# Candida albicans COX13 Cytochrome c oxidase subunit [Q5ALV9]

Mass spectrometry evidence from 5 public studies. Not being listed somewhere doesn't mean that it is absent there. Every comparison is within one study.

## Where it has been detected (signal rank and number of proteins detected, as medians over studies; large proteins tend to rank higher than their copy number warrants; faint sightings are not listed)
- cultured cells  #430 of 3600 (3 studies, 360 to 620)
- bone marrow-derived macrophages (Mus musculus with Candida albicans)  #1300 of 9300 (1 study)

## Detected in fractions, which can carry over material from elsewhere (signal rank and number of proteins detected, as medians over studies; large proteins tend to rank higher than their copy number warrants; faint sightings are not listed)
- cultured cells, mitochondria  #100 of 2000 (1 study)